# Splicing factor U2af small subunit A (U2AF35A), Arabidopsis thaliana

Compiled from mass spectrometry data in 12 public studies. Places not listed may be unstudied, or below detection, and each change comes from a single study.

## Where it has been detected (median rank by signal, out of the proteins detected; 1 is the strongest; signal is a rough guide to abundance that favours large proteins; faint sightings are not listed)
  mature pollen: no. 560 of 3700 (1 study)
  whole plant: no. 2600 of 8500 (2 studies, 2000 to 3200)
  seedling: no. 2900 of 4700 (5 studies, 2700 to 3800)
  root: no. 3400 of 6200 (2 studies, 2500 to 4300)

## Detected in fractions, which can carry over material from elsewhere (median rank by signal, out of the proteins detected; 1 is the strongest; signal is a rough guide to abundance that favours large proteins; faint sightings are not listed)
  cell suspension culture, soluble fraction: no. 610 of 6000 (1 study)
  inflorescence, nuclei-enriched extract: no. 870 of 3200 (1 study)

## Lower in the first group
  nitrogen starvation vs control with nitrogen — Arabidopsis thaliana Col-0 plants — 1.7-fold (n=4)
  nitrogen starvation vs control with nitrogen, in atg5 knockout — Arabidopsis thaliana plants — 2.2-fold (n=4)
  nitrogen starvation vs control with nitrogen, in atg7 knockout — Arabidopsis thaliana plants — 3.3-fold (n=4)
  nitrogen starvation vs control with nitrogen, in atg8 nine-gene mutant — Arabidopsis thaliana plants — 2-fold (n=4)